== Polar metabolites in blood plasma of diabetic db/db mice during the light phase (reversed-phase, positive ion mode) ==

db/db mice lack a functional leptin receptor, so they overeat, become obese and develop type 2 diabetes-like hyperglycaemia. EDTA plasma was collected by cardiac puncture from 10-month-old chow-fed males at ZT5, five hours after lights on, during their rest phase, and profiled by untargeted UPLC-MS/MS.

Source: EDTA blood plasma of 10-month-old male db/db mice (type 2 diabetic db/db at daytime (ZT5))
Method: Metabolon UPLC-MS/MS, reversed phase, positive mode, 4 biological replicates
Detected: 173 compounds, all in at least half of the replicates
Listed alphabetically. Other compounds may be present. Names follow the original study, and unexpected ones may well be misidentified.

1-Methyl-4-imidazoleacetic acid
1-Methyladenosine
1-Methylhistamine
1-Methylinosine
1-Methylnicotinamide
1-Pyrroline-5-carboxylic acid
1-Ribosylimidazoleacetic acid
2'-O-Methylcytidine
2-Aminobutyric acid
2-Aminoheptanoic acid
2-Butenoylglycine
2-Hydroxyglutaric acid
2-Oxoarginine
3-Hydroxybutyrylcarnitine
3-Methoxytyrosine
3-Methylcrotonylglycine
3-Methylcytidine
3-Ureidopropionic acid
4-Acetamidobutanoic acid
4-Guanidinobutanoic acid
4-Hydroxybutyric acid
5'-Methylthioadenosine
5-(Trimethylammonio)pentanoic acid
5-Aminovaleric acid
5-Hydroxylysine
5-Methyl-2'-deoxycytidine
5-Methylcytidine
5-Methylthioribose
7-Methylguanine
Adenine
ADMA or SDMA
AMP
Anserine
Anthranilic acid
Arginine
Argininic acid
Argininosuccinic acid
Asparagine
Aspartic acid
beta-Alanine
Betaine
Biotin
CAR 2:0
CAR 3:0
CAR 3:0;DC
CAR 4:0
CAR 5:0
CAR 5:0;DC
CAR 6:0
CAR 6:0;DC
CAR 8:0;DC
Carboxyethyl-GABA
Carnitine
Carnosine
Choline
Citrulline
CMP
Creatine
Creatinine
Cystathionine
Cysteine
Cysteine-glutathione disulfide
Cysteinesulfinic acid
Cysteinylglycine disulfide
Cytidine
Cytosine
Deoxycarnitine
Deoxycytidine
Dimethyl sulfone
Dimethylglycine
Ergothioneine
Formiminoglutamic acid
gamma-Glutamyl-epsilon-lysine
gamma-Glutamylcitrulline
gamma-Glutamylglutamic acid
gamma-Glutamylglutamine
gamma-Glutamylglycine
gamma-Glutamylhistidine
gamma-Glutamylisoleucine
gamma-Glutamylleucine
gamma-Glutamyllysine
gamma-Glutamylmethionine
gamma-Glutamylphenylalanine
gamma-Glutamyltryptophan
gamma-Glutamyltyrosine
gamma-Glutamylvaline
Glutamic acid
Glutamine
Glutathione disulfide
Glycerol 3-phosphate
Glycerophosphocholine
Glycerophosphoethanolamine
Glycerophosphoserine
Glycine
Guanidinosuccinic acid
Hercynine
Histamine
Homoarginine
Homocitrulline
Homostachydrine
Hydroxyasparagine
Hydroxymethylpyrimidine
Imidazoleacetic acid
Imidazolepropionic acid
Indolelactic acid
Indolepropionic acid
Isoleucine
Kynurenine
Leucine
Lysine
Methionine
Methionine sulfone
Methionine sulfoxide
Methyl indole-3-acetate
Methylphosphate
N-Acetyl-1-methylhistidine
N-Acetyl-3-methylhistidine
N-Acetylarginine
N-Acetylasparagine
N-Acetylaspartylglutamic acid
N-Acetylglucosamine or N-Acetylgalactosamine
N-Acetylglucosaminylasparagine
N-Acetylputrescine
N-alpha-Acetylornithine
N-Methyl-GABA
N-Methylproline
N-Monomethylarginine
N1-Acetylspermidine or N8-Acetylspermidine
N1-Methyl-4-pyridone-3-carboxamide
N2,N2-Dimethylguanosine
N4-Acetylcytidine
N6,N6,N6-Trimethyllysine
N6-Carboxyethyllysine
Nicotinamide
Nicotinamide N-oxide
Nicotinic acid riboside
Ornithine
Oxindole
Phenylacetylglycine
Phenylalanine
Phosphate
Phosphocholine
Phosphoethanolamine
Picolinic acid
Pimeloylcarnitine or 3-Methyladipoylcarnitine
Pipecolic acid
Pro-Hyp-Pro
Proline
Prolylglycine
Putrescine
Pyridoxal
Pyroglutamine
S-Methylcysteine sulfoxide
S-Methylmethionine
Sarcosine
Serine
Serotonin
Spermidine
Stachydrine
Succinylcarnitine
Taurine
Thioproline
Threonine
Tiglylcarnitine
trans-4-Hydroxyproline
Trigonelline
Trimethylamine N-oxide
Tryptophan
Tyrosine
Uracil
Urea
Urocanic acid
Valine

Amino acids, urea-cycle intermediates such as citrulline, ornithine and argininosuccinic acid, short-chain acylcarnitines and gamma-glutamyl dipeptides make up much of the list. Guanidinosuccinic acid, a uremic guanidino compound, is among the detected molecules.